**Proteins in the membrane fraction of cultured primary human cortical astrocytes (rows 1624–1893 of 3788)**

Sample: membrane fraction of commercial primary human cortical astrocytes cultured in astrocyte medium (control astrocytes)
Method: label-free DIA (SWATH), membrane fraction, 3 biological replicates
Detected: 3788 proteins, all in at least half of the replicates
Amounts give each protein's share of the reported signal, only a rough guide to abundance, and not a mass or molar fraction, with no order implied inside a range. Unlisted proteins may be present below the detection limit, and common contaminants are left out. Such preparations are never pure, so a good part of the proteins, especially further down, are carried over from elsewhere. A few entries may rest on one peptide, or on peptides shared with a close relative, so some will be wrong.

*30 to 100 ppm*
ABCA1 (Phospholipid-transporting ATPase ABCA1)  usual location: cell membrane and endosome
ABI2 (Abl interactor 2)  usual location: cytoplasm and nucleus
ACIN1 (Apoptotic chromatin condensation inducer in the nucleus)  usual location: nucleus and nucleoplasm
ACO1 (Cytoplasmic aconitate hydratase)  usual location: cytoplasm and cytosol
ADGRE5 (Adhesion G protein-coupled receptor E5)  usual location: cell membrane and secreted
ADSL (Adenylosuccinate lyase)
AGFG1 (Arf-GAP domain and FG repeat-containing protein 1)  usual location: nucleus and cytoplasmic vesicle
AGPAT1 (1-acyl-sn-glycerol-3-phosphate acyltransferase alpha)  usual location: endoplasmic reticulum
ALDH3A2 (Aldehyde dehydrogenase family 3 member A2)  usual location: microsome membrane and endoplasmic reticulum
ALDH6A1 (Methylmalonate-semialdehyde/malonate-semialdehyde dehydrogenase [acylating], mitochondrial)  usual location: mitochondrion
ANO10 (Anoctamin-10)  usual location: cell membrane
ANO6 (Anoctamin-6)  usual location: cell membrane
APEH (Acylamino-acid-releasing enzyme)  usual location: cytoplasm
APH1A (Gamma-secretase subunit APH-1A)  usual location: endoplasmic reticulum and Golgi
API5 (Apoptosis inhibitor 5)  usual location: nucleus and cytoplasm
APOO (MICOS complex subunit MIC26)  usual location: mitochondrion and secreted
APOOL (MICOS complex subunit MIC27)  usual location: mitochondrion
APP (Amyloid-beta precursor protein)  usual location: cell membrane and membrane
ARFGAP1 (ADP-ribosylation factor GTPase-activating protein 1)  usual location: cytoplasm and Golgi
ARL2 (ADP-ribosylation factor-like protein 2)  usual location: mitochondrion and cytoplasm
ARL3 (ADP-ribosylation factor-like protein 3)  usual location: Golgi and cytoplasm
ARL8A (ADP-ribosylation factor-like protein 8A)  usual location: late endosome membrane and lysosome
ARPC5L (Actin-related protein 2/3 complex subunit 5-like protein)  usual location: cytoplasm and cytoskeleton
ATP6AP2 (Renin receptor)  usual location: endoplasmic reticulum and lysosome
ATP6V1H (V-type proton ATPase subunit H)  usual location: cytoplasmic vesicle and clathrin-coated vesicle membrane
AXL (Tyrosine-protein kinase receptor UFO)  usual location: cell membrane
BASP1 (Brain acid soluble protein 1)  usual location: cell membrane and cell projection
BLVRA (Biliverdin reductase A)  usual location: cytoplasm and cytosol
BOLA2 (BolA-like protein 2)  usual location: cytoplasm and nucleus
CAB39 (Calcium-binding protein 39)  usual location: cytoplasm
CAPN5 (Calpain-5)
CAST (Calpastatin)
CD109 (CD109 antigen)  usual location: cell membrane
CD46 (Membrane cofactor protein)  usual location: cytoplasmic vesicle and secretory vesicle
CDK5RAP3 (CDK5 regulatory subunit-associated protein 3)  usual location: endoplasmic reticulum and cytoplasm
CDS2 (Phosphatidate cytidylyltransferase 2)  usual location: endoplasmic reticulum
CEPT1 (Choline/ethanolaminephosphotransferase 1)  usual location: endoplasmic reticulum and nucleus
CHMP1B (Charged multivesicular body protein 1b)  usual location: cytoplasm and cytosol
CIT (Citron Rho-interacting kinase)  usual location: cytoplasm
CLN5 (Bis(monoacylglycero)phosphate synthase CLN5)  usual location: lysosome and membrane
CLPB (Mitochondrial disaggregase)  usual location: mitochondrion
CLPP (ATP-dependent Clp protease proteolytic subunit, mitochondrial)  usual location: mitochondrion
CLPX (ATP-dependent clpX-like chaperone, mitochondrial)  usual location: mitochondrion
COPS4 (COP9 signalosome complex subunit 4)  usual location: cytoplasm and nucleus
CORO7 (Coronin-7)  usual location: Golgi and cytoplasmic vesicle
CPNE2 (Copine-2)  usual location: cytoplasm and nucleus
CPSF2 (Cleavage and polyadenylation specificity factor subunit 2)  usual location: nucleus
CPT1A (Carnitine O-palmitoyltransferase 1, liver isoform)  usual location: mitochondrion
CRAT (Carnitine O-acetyltransferase)  usual location: endoplasmic reticulum and peroxisome
CRIP2 (Cysteine-rich protein 2)
CSK (Tyrosine-protein kinase CSK)  usual location: cytoplasm and cell membrane
CUL4B (Cullin-4B)  usual location: cytoplasm and nucleus
CYBC1 (Cytochrome b-245 chaperone 1)  usual location: endoplasmic reticulum
DAG1 (Dystroglycan 1)  usual location: secreted and extracellular space
DAGLB (Diacylglycerol lipase-beta)  usual location: cell membrane
DCBLD2 (Discoidin, CUB and LCCL domain-containing protein 2)  usual location: membrane
DDT (D-dopachrome decarboxylase)  usual location: cytoplasm
DDX24 (ATP-dependent RNA helicase DDX24)  usual location: cytoplasm and nucleus
DEGS1 (Sphingolipid delta(4)-desaturase DES1)  usual location: mitochondrion and endoplasmic reticulum
DHX15 (ATP-dependent RNA helicase DHX15)  usual location: nucleus and nucleolus
DHX8 (ATP-dependent RNA helicase DHX8)  usual location: nucleus
DNAJC10 (DnaJ homolog subfamily C member 10)  usual location: endoplasmic reticulum
DNAJC9 (DnaJ homolog subfamily C member 9)  usual location: nucleus and cytoplasm
DPP3 (Dipeptidyl peptidase 3)  usual location: cytoplasm and cytosol
DYNC1LI2 (Cytoplasmic dynein 1 light intermediate chain 2)  usual location: cytoplasm and cytoskeleton
DYNLRB1 (Dynein light chain roadblock-type 1)  usual location: cytoplasm and cytoskeleton
EEFSEC (Selenocysteine-specific elongation factor)  usual location: cytoplasm and nucleus
EFR3A (Protein EFR3 homolog A)  usual location: cell membrane and cytoplasm
EIF1AX (Eukaryotic translation initiation factor 1A, X-chromosomal)  usual location: cytoplasm
EIF2AK2 (Interferon-induced, double-stranded RNA-activated protein kinase)  usual location: cytoplasm and nucleus
EIF3G (Eukaryotic translation initiation factor 3 subunit G)  usual location: cytoplasm and nucleus
ELOB (Elongin-B)  usual location: nucleus
EMC3 (ER membrane protein complex subunit 3)  usual location: endoplasmic reticulum
ENPP1 (Ectonucleotide pyrophosphatase/phosphodiesterase family member 1)  usual location: cell membrane and basolateral cell membrane
EPHB2 (Ephrin type-B receptor 2)  usual location: cell membrane and cell projection
ERAP2 (Endoplasmic reticulum aminopeptidase 2)  usual location: endoplasmic reticulum
ERGIC3 (Endoplasmic reticulum-Golgi intermediate compartment protein 3)  usual location: endoplasmic reticulum and Golgi
ERI3 (ERI1 exoribonuclease 3)
FADS1 (Acyl-CoA (8-3)-desaturase)  usual location: endoplasmic reticulum and mitochondrion
FAHD1 (Oxaloacetate tautomerase FAHD1, mitochondrial)  usual location: mitochondrion and cytoplasm
FAM120A (Constitutive coactivator of PPAR-gamma-like protein 1)  usual location: cytoplasm and cell membrane
FAM234A (Protein FAM234A)  usual location: membrane
FAR1 (Fatty acyl-CoA reductase 1)  usual location: peroxisome
FERMT2 (Fermitin family homolog 2)  usual location: cytoplasm and cell cortex
FKBP14 (Peptidyl-prolyl cis-trans isomerase FKBP14)  usual location: endoplasmic reticulum
FKBP7 (Peptidyl-prolyl cis-trans isomerase FKBP7)  usual location: endoplasmic reticulum
FLII (Protein flightless-1 homolog)  usual location: nucleus and cytoplasm
FUNDC2 (FUN14 domain-containing protein 2)  usual location: mitochondrion and nucleus
GALNT1 (Polypeptide N-acetylgalactosaminyltransferase 1)  usual location: Golgi and secreted
GLB1 (Beta-galactosidase)  usual location: lysosome and cytoplasm
GMPS (GMP synthase [glutamine-hydrolyzing])  usual location: cytoplasm and cytosol
GNAQ (Guanine nucleotide-binding protein G(q) subunit alpha)  usual location: cell membrane and Golgi
GOLGA5 (Golgin subfamily A member 5)  usual location: Golgi
GPS1 (COP9 signalosome complex subunit 1)  usual location: cytoplasm and nucleus
GRPEL1 (GrpE protein homolog 1, mitochondrial)  usual location: mitochondrion
GSTM3 (Glutathione S-transferase Mu 3)  usual location: cytoplasm
H1-0 (Histone H1.0)  usual location: nucleus and chromosome
HCFC1 (Host cell factor 1)  usual location: cytoplasm and nucleus
HDAC1 (Histone deacetylase 1)  usual location: nucleus
HDGF (Hepatoma-derived growth factor)  usual location: nucleus and cytoplasm
HDHD5 (Haloacid dehalogenase-like hydrolase domain-containing 5)
HK2 (Hexokinase-2)  usual location: mitochondrion and cytoplasm
HNRNPH2 (Heterogeneous nuclear ribonucleoprotein H2)  usual location: nucleus and nucleoplasm
HUWE1 (E3 ubiquitin-protein ligase HUWE1)  usual location: cytoplasm and nucleus
IDH3B (Isocitrate dehydrogenase [NAD] subunit beta, mitochondrial)  usual location: mitochondrion
IPO9 (Importin-9)  usual location: cytoplasm and nucleus
KPNA6 (Importin subunit alpha-7)
LEMD2 (LEM domain-containing protein 2)  usual location: nucleus and cytoplasm
LNPK (Endoplasmic reticulum junction formation protein lunapark)  usual location: endoplasmic reticulum
LOX (Protein-lysine 6-oxidase)  usual location: secreted and extracellular space
LPCAT1 (Lysophosphatidylcholine acyltransferase 1)  usual location: endoplasmic reticulum and Golgi
LRRC57 (Leucine-rich repeat-containing protein 57)  usual location: membrane
LRRC8C (Volume-regulated anion channel subunit LRRC8C)  usual location: cell membrane and endoplasmic reticulum
LSM2 (U6 snRNA-associated Sm-like protein LSm2)  usual location: nucleus
MAGED2 (Melanoma-associated antigen D2)
MAGOHB/MAGOH (Protein mago nashi homolog 2)  usual location: nucleus
MAPK3 (Mitogen-activated protein kinase 3)  usual location: cytoplasm and nucleus
MCM6 (DNA replication licensing factor MCM6)  usual location: nucleus and chromosome
ME3 (NADP-dependent malic enzyme, mitochondrial)  usual location: mitochondrion
MEAK7 (MTOR-associated protein MEAK7)  usual location: membrane and cytoplasm
MECR (Enoyl-[acyl-carrier-protein] reductase, mitochondrial)  usual location: mitochondrion and cytoplasm
MGAT1 (Alpha-1,3-mannosyl-glycoprotein 2-beta-N-acetylglucosaminyltransferase)  usual location: Golgi and cytoplasm
MICA (MHC class I polypeptide-related sequence A)  usual location: cell membrane and cytoplasm
MICAL1 ([F-actin]-monooxygenase MICAL1)  usual location: cytoplasm and cytoskeleton
MICAL2 ([F-actin]-monooxygenase MICAL2)  usual location: nucleus and cytoplasm
MOB1B/MOB1A (MOB kinase activator 1B)  usual location: cytoplasm and nucleus
MPC2 (Mitochondrial pyruvate carrier 2)  usual location: mitochondrion
MPST (3-mercaptopyruvate sulfurtransferase)  usual location: cytoplasm and mitochondrion
MRPL10 (Large ribosomal subunit protein uL10m)  usual location: mitochondrion
MRPL48 (Large ribosomal subunit protein mL48)  usual location: mitochondrion
MRPL55 (Large ribosomal subunit protein mL55)  usual location: mitochondrion
MRPL58 (Large ribosomal subunit protein mL62)  usual location: mitochondrion
MRPS15 (Small ribosomal subunit protein uS15m)  usual location: mitochondrion
MRPS18A (Large ribosomal subunit protein mL66)  usual location: mitochondrion
MRPS27 (Small ribosomal subunit protein mS27)  usual location: cytoplasm and mitochondrion
MRPS31 (Small ribosomal subunit protein mS31)  usual location: mitochondrion
MRPS6 (Small ribosomal subunit protein bS6m)  usual location: mitochondrion
MRTO4 (mRNA turnover protein 4 homolog)  usual location: nucleus and nucleolus
MTX2 (Metaxin-2)  usual location: mitochondrion
MYBBP1A (Myb-binding protein 1A)  usual location: cytoplasm and nucleus
MYEF2 (Myelin expression factor 2)  usual location: nucleus
MYO5A (Unconventional myosin-Va)
MYO9B (Unconventional myosin-IXb)  usual location: cytoplasm and cell cortex
NAA15 (N-alpha-acetyltransferase 15, NatA auxiliary subunit)  usual location: cytoplasm and nucleus
NAA25 (N-alpha-acetyltransferase 25, NatB auxiliary subunit)  usual location: cytoplasm
NAE1 (NEDD8-activating enzyme E1 regulatory subunit)  usual location: cell membrane
NANS (N-acetylneuraminate-9-phosphate synthase)
NBAS (NBAS subunit of NRZ tethering complex)  usual location: cytoplasm and endoplasmic reticulum
NDUFA5 (NADH dehydrogenase [ubiquinone] 1 alpha subcomplex subunit 5)  usual location: mitochondrion
NDUFA7 (NADH dehydrogenase [ubiquinone] 1 alpha subcomplex subunit 7)  usual location: mitochondrion
NDUFAF3 (NADH dehydrogenase [ubiquinone] 1 alpha subcomplex assembly factor 3)  usual location: nucleus and mitochondrion
NME3 (Nucleoside diphosphate kinase 3)  usual location: mitochondrion and cytoplasm
NOL6 (Nucleolar protein 6)  usual location: nucleus and nucleolus
NOP58 (Nucleolar protein 58)  usual location: nucleus and nucleolus
NOTCH2 (Neurogenic locus notch homolog protein 2)  usual location: cell membrane and nucleus
NPC1 (NPC intracellular cholesterol transporter 1)  usual location: late endosome membrane and lysosome
NPLOC4 (Nuclear protein localization protein 4 homolog)  usual location: cytoplasm and cytosol
NSUN2 (RNA cytosine C(5)-methyltransferase NSUN2)  usual location: nucleus and nucleolus
NT5DC3 (5'-nucleotidase domain-containing protein 3)
NTNG1 (Netrin-G1)  usual location: cell membrane
NUBP2 (Cytosolic Fe-S cluster assembly factor NUBP2)  usual location: nucleus and cytoplasm
OGA (Protein O-GlcNAcase)  usual location: nucleus and cytoplasm
P3H4 (Endoplasmic reticulum protein SC65)  usual location: endoplasmic reticulum
PAIP1 (Polyadenylate-binding protein-interacting protein 1)  usual location: cytoplasm
PAK2 (Serine/threonine-protein kinase PAK 2)  usual location: cytoplasm and nucleus
PCCB (Propionyl-CoA carboxylase beta chain, mitochondrial)  usual location: mitochondrion
PCOLCE (Procollagen C-endopeptidase enhancer 1)  usual location: secreted
PDE12 (2',5'-phosphodiesterase 12)  usual location: mitochondrion
PEF1 (Peflin)  usual location: cytoplasm and endoplasmic reticulum
PEX11B (Peroxisomal membrane protein 11B)  usual location: peroxisome
PFKM (ATP-dependent 6-phosphofructokinase, muscle type)  usual location: cytoplasm
PIGK (GPI-anchor transamidase)  usual location: endoplasmic reticulum
PITPNB (Phosphatidylinositol transfer protein beta isoform)  usual location: Golgi and endoplasmic reticulum
PLAT (Tissue-type plasminogen activator)  usual location: secreted and extracellular space
PLXND1 (Plexin-D1)  usual location: cell membrane and cell projection
PNPLA6 (Patatin-like phospholipase domain-containing protein 6)  usual location: endoplasmic reticulum
POFUT2 (GDP-fucose protein O-fucosyltransferase 2)  usual location: endoplasmic reticulum and Golgi
PPID (Peptidyl-prolyl cis-trans isomerase D)  usual location: cytoplasm and nucleus
PPIE (Peptidyl-prolyl cis-trans isomerase E)  usual location: nucleus
PPIL1 (Peptidyl-prolyl cis-trans isomerase-like 1)  usual location: nucleus
PPP4C (Serine/threonine-protein phosphatase 4 catalytic subunit)  usual location: cytoplasm and nucleus
PPT1 (Palmitoyl-protein thioesterase 1)  usual location: lysosome and secreted
PRKRA (Interferon-inducible double-stranded RNA-dependent protein kinase activator A)  usual location: cytoplasm and perinuclear region
PRXL2A (Peroxiredoxin-like 2A)  usual location: cytoplasm and secreted
PSAP (Prosaposin)  usual location: lysosome and secreted
PSAT1 (Phosphoserine aminotransferase)
PSEN1 (Presenilin-1)  usual location: endoplasmic reticulum and Golgi
PSMB4 (Proteasome subunit beta type-4)  usual location: cytoplasm and nucleus
PSMC6 (26S proteasome regulatory subunit 10B)  usual location: cytoplasm and nucleus
PSMD5 (26S proteasome non-ATPase regulatory subunit 5)
PTRH1 (Peptidyl-tRNA hydrolase)
PUF60 (Poly(U)-binding-splicing factor PUF60)  usual location: nucleus
RAB12 (Ras-related protein Rab-12)  usual location: recycling endosome membrane and lysosome
RAB23 (Ras-related protein Rab-23)  usual location: cell membrane and cytoplasm
RANBP2 (E3 SUMO-protein ligase RanBP2)  usual location: nucleus and nuclear pore complex
RBM4B (RNA-binding protein 4B)  usual location: nucleus and nucleolus
RBX1 (E3 ubiquitin-protein ligase RBX1)  usual location: cytoplasm and nucleus
RDH14 (Retinol dehydrogenase 14)
RHEB (GTP-binding protein Rheb)  usual location: endomembrane system and lysosome
RTRAF (RNA transcription, translation and transport factor protein)  usual location: nucleus and cytoplasm
SAFB2 (Scaffold attachment factor B2)  usual location: cytoplasm and nucleus
SAR1B (Small COPII coat GTPase SAR1B)  usual location: endoplasmic reticulum and Golgi
SARS2 (Serine--tRNA ligase, mitochondrial)  usual location: mitochondrion
SCAMP1 (Secretory carrier-associated membrane protein 1)  usual location: Golgi and recycling endosome membrane
SCAMP3 (Secretory carrier-associated membrane protein 3)  usual location: membrane
SCRN1 (Secernin-1)  usual location: cytoplasm
SEC24A (Protein transport protein Sec24A)  usual location: cytoplasmic vesicle and copii-coated vesicle membrane
SEMA7A (Semaphorin-7A)  usual location: cell membrane
SEPTIN10 (Septin-10)  usual location: cytoplasm and cytoskeleton
SH3GL1 (Endophilin-A2)  usual location: cytoplasm and early endosome membrane
SKIC2 (Superkiller complex protein 2)  usual location: nucleus and cytoplasm
SLC12A2 (Solute carrier family 12 member 2)  usual location: basolateral cell membrane
SLC20A1 (Sodium-dependent phosphate transporter 1)  usual location: cell membrane
SLC30A9 (Proton-coupled zinc antiporter SLC30A9, mitochondrial)  usual location: mitochondrion and nucleus
SLC52A2 (Solute carrier family 52, riboflavin transporter, member 2)  usual location: cell membrane
SLC8A1 (Sodium/calcium exchanger 1)  usual location: cell membrane
SMC2 (Structural maintenance of chromosomes protein 2)  usual location: nucleus and cytoplasm
SMC4 (Structural maintenance of chromosomes protein 4)  usual location: nucleus and cytoplasm
SNRNP70 (U1 small nuclear ribonucleoprotein 70 kDa)  usual location: nucleus and nucleoplasm
SNRPA (U1 small nuclear ribonucleoprotein A)  usual location: nucleus
SNRPB2 (U2 small nuclear ribonucleoprotein B'')  usual location: nucleus
SNRPD1 (Small nuclear ribonucleoprotein Sm D1)  usual location: cytoplasm and cytosol
SNX2 (Sorting nexin-2)  usual location: early endosome membrane and cell projection
SNX6 (Sorting nexin-6)  usual location: early endosome and early endosome membrane
SORT1 (Sortilin)  usual location: Golgi and endosome membrane
SRP54 (Signal recognition particle subunit SRP54)  usual location: nucleus and cytoplasm
SRP68 (Signal recognition particle subunit SRP68)  usual location: cytoplasm and nucleus
SRSF9 (Serine/arginine-rich splicing factor 9)  usual location: nucleus
STK24 (Serine/threonine-protein kinase 24)  usual location: cytoplasm and nucleus
STX7 (Syntaxin-7)  usual location: early endosome membrane
TBCA (Tubulin-specific chaperone A)  usual location: cytoplasm and cytoskeleton
TBRG4 (FAST kinase domain-containing protein 4)  usual location: mitochondrion
TENM3 (Teneurin-3)  usual location: cell membrane and cell projection
TES (Testin)  usual location: cytoplasm and cell junction
TGFBI (Transforming growth factor-beta-induced protein ig-h3)  usual location: secreted and extracellular space
TJP1 (Tight junction protein 1)  usual location: cell membrane and cell junction
TM9SF1 (Transmembrane 9 superfamily member 1)  usual location: lysosome and cytoplasmic vesicle
TMBIM6 (Bax inhibitor 1)  usual location: endoplasmic reticulum
TMED1 (Transmembrane emp24 domain-containing protein 1)  usual location: cell membrane and endoplasmic reticulum
TMEM119 (Transmembrane protein 119)  usual location: cell membrane and cytoplasm
TMEM126A (Transmembrane protein 126A)  usual location: mitochondrion
TMEM165 (Putative divalent cation/proton antiporter TMEM165)  usual location: Golgi
TMEM205 (Transmembrane protein 205)  usual location: membrane
TMTC3 (Protein O-mannosyl-transferase TMTC3)  usual location: membrane and endoplasmic reticulum
TOMM34 (Mitochondrial import receptor subunit TOM34)  usual location: cytoplasm and mitochondrion
TOR1A (Torsin-1A)  usual location: endoplasmic reticulum and nucleus
TRIM25 (E3 ubiquitin/ISG15 ligase TRIM25)  usual location: cytoplasm and stress granule
TSPAN14 (Tetraspanin-14)  usual location: cell membrane
TSPAN9 (Tetraspanin-9)  usual location: membrane
TSR1 (Pre-rRNA-processing protein TSR1 homolog)  usual location: nucleus and nucleolus
TUSC3 (Dolichyl-diphosphooligosaccharide--protein glycosyltransferase subunit TUSC3)  usual location: endoplasmic reticulum
TXNIP (Thioredoxin-interacting protein)  usual location: cytoplasm and nucleus
TXNRD2 (Thioredoxin reductase 2, mitochondrial)  usual location: mitochondrion
UAP1 (UDP-N-acetylhexosamine pyrophosphorylase)  usual location: cytoplasm and cytosol
UQCR11 (Cytochrome b-c1 complex subunit 10)  usual location: mitochondrion
UQCRB (Cytochrome b-c1 complex subunit 7)  usual location: mitochondrion
USO1 (General vesicular transport factor p115)  usual location: cytoplasm and cytosol
VARS1 (Valine--tRNA ligase)
VAT1L (Synaptic vesicle membrane protein VAT-1 homolog-like)
VBP1 (Prefoldin subunit 3)  usual location: cytoplasm and nucleus
VKORC1L1 (Vitamin K epoxide reductase complex subunit 1-like protein 1)  usual location: endoplasmic reticulum
VMP1 (Vacuole membrane protein 1)  usual location: endoplasmic reticulum and cell membrane
VPS28 (Vacuolar protein sorting-associated protein 28 homolog)  usual location: cell membrane and late endosome membrane
VPS45 (Vacuolar protein sorting-associated protein 45)  usual location: Golgi and endosome membrane
WASF2 (Actin-binding protein WASF2)  usual location: cytoplasm and cytoskeleton
WNT5A (Protein Wnt-5a)  usual location: secreted and extracellular space
XRN2 (5'-3' exoribonuclease 2)  usual location: nucleus and nucleolus
YARS2 (Tyrosine--tRNA ligase, mitochondrial)  usual location: mitochondrion
ZNF512 (Zinc finger protein 512)  usual location: nucleus
ZW10 (Centromere/kinetochore protein zw10 homolog)  usual location: cytoplasm and endoplasmic reticulum